Nuclear distribution protein nudE-like 1 (Ndel1) in Rattus norvegicus

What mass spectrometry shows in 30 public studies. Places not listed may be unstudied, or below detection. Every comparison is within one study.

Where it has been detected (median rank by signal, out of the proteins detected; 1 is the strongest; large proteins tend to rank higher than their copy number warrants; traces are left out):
* nucleus accumbens — #2100 of 5900 (2 studies, 1900 to 2300)
* brain — #1600 of 3300 (3 studies, 1500 to 3300)
* medial prefrontal cortex — #2000 of 4500 (1 study)
* lung — #3100 of 7600 (2 studies, 2600 to 3500)
* cortical neurons — #2400 of 4700 (1 study)
* spinal cord — #2900 of 6200 (3 studies, 2700 to 4500)
* cultured neuronal cells — #2900 of 6300 (1 study)
* frontal cortex — #2800 of 5800 (2 studies, 2500 to 3100)
* hippocampus — #2800 of 5600 (5 studies, 1700 to 3200)
* cerebellar white matter — #2700 of 4900 (1 study)
* cerebellum molecular layer — #2800 of 5100 (1 study)
* neurointermediate lobe of pituitary — #3400 of 7400 (2 studies, 3200 to 3600)
* liver — #2900 of 4800 (2 studies, 1300 to 4400)
* medial amygdala — #2900 of 4500 (1 study)
* kidney — #3700 of 7300 (3 studies, 2800 to 4800)
* bone marrow mesenchymal stromal cells — #4100 of 7300 (1 study)
* kidney tubules — #3800 of 5900 (1 study)
* NR8383 cells — #4000 of 6000 (1 study)
* INS-1E cells — #7000 of 10000 (1 study)

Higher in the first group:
* rat alveolar macrophage NR8383 cells | iE-DAP (24 h) vs untreated | 1.5× (n=4)

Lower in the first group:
* rat INS-1E insulinoma cells | thapsigargin 200 nM (16 h) vs untreated | 1.8× (n=2)
* rat INS-1E insulinoma cells | thapsigargin 200 nM (24 h) vs untreated | 1.8× (n=2)

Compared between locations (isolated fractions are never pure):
* Rattus norvegicus brain | synaptic vesicle fraction vs synaptosome fraction | 9.9× higher (n=3)
* Rattus norvegicus INS-1E cells | nucleus vs total lysate | 4× higher (n=3)